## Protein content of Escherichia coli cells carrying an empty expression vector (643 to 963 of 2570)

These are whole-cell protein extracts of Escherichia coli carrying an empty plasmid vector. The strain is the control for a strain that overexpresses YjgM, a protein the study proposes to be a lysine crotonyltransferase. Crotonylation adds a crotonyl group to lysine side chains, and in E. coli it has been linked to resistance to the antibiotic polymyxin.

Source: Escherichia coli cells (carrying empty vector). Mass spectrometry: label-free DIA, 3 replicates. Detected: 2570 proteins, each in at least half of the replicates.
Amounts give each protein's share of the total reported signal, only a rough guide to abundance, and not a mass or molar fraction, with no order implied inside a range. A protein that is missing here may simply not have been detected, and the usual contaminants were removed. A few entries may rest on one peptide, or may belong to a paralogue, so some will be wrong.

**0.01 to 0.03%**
- aceB
- add
- aldA
- allR
- amiB
- ansA
- aphA
- aroH
- artI
- atpC
- bamE
- bglH
- btuE
- cirA
- coaA
- coaBC
- codA
- cpoB
- crl
- cspB
- csqR
- csrA
- cydC
- cysB
- cysZ
- dadA
- damX
- degS
- dhaK
- dhaL
- djlA
- dmsA
- dnaB
- dnaN
- dnaX
- dsbC
- elaB
- elbB
- emrA
- engB
- epd
- era
- fdoH
- fhuA
- fliL
- fliM
- fnr
- folA
- folB
- folC
- folD
- folE
- frdC
- ftsA
- fumB
- fur
- gabT
- galE
- galM
- gcvH
- ghrB
- glcB
- glgC
- glnB
- glnQ
- gloC
- glpR
- glpX
- gltB
- gltD
- gmhB
- gntT
- gpmB
- grxB
- gsk
- guaC
- hemC
- hemE
- hemG
- hemY
- hinT
- hisB
- hisG
- hrpA
- hrpB
- hscB
- hsdM
- hxpB
- ibaG
- iscA
- ispA
- ispB
- kdpE
- kdsC
- kgtP
- lepB
- lexA
- ligA
- lolB
- lolD
- lplA
- lpoA
- lpoB
- lpxM
- lpxT
- ltaE
- maeB
- malK
- malQ
- metL
- mglB
- mgsA
- mlaB
- mlaE
- mlaF
- mltA
- mnmA
- modA
- moeA
- motB
- mppA
- mprA
- mrcA
- mrcB
- mtfA
- mtlA
- mukE
- mukF
- murC
- murD
- murG
- mutL
- mutS
- nagC
- nanA
- napA
- narK
- nfsA
- nhaB
- nirD
- nrdD
- nrdR
- nudC
- nuoH
- nuoK
- nuoN
- ompW
- oppD
- orn
- osmC
- osmE
- osmY
- panC
- pcnB
- pdxB
- pdxJ
- pepP
- pepT
- pgl
- pheA
- phnL
- pitA
- plsB
- pntA
- pntB
- potB
- potC
- ppsA
- pqiB
- preT
- prfA
- prmA
- prmB
- proB
- proC
- proP
- proW
- proX
- proXp-y
- psd
- pssA
- pstB
- pth
- ptsN
- purF
- purH
- putA
- pyrC
- pyrD
- queA
- queD
- queE
- rbsK
- rfbC
- ribC
- ribD
- ribF
- rihA
- rlmH
- rlmJ
- rnhA
- rnk
- rnpA
- rpe
- rph
- rraB
- rsuA
- sdaA
- secF
- selA
- slyX
- sohB
- speD
- speE
- sseA
- sthA
- tas
- tdcB
- tdk
- thiI
- thrC
- thyA
- tldD
- tmk
- tolQ
- tolR
- trmA
- trmD
- trmL
- truD
- tsaB
- tsaD
- tsaE
- tyrR
- ubiD
- ubiG
- udk
- uppP
- uspA
- uvrD
- wrbA
- wzzE
- xthA
- yaaA
- yaeH
- ybaK
- ybbO
- ybgI
- ybiB
- ybiS
- ybjQ
- ycbX
- yccU
- ycdY
- ycfH
- ychN
- yciI
- yciK
- yciT
- ydcY
- ydhQ
- ydhR
- ydiK
- yeaD
- yebY
- yecA
- yedD
- yehS
- yfcL
- yffB
- yfhM
- yggE
- yggL
- yghJ
- ygiF
- ygiM
- ygiQ
- yhbS
- yheS
- yibL
- yidA
- yjaG
- yjeI
- yjiA
- yjiN
- yncE
- ynjE
- yqgE
- yrdA
- ytfP
- zapD
- znuA

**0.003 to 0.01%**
- ade
- amn
- argE
- aroC
- atpB
- creA
- dacC
- dapE
- degQ
- dtpA
- fliZ
- ftsX
- gabD
- hmp
- lpxA
- msrB
- nagZ
- ppiA
- pyrI
- rep
- rsfS
- selB
- talA
- tyrB
- uvrA
- yadG
- ycdX
- yciA
- yheO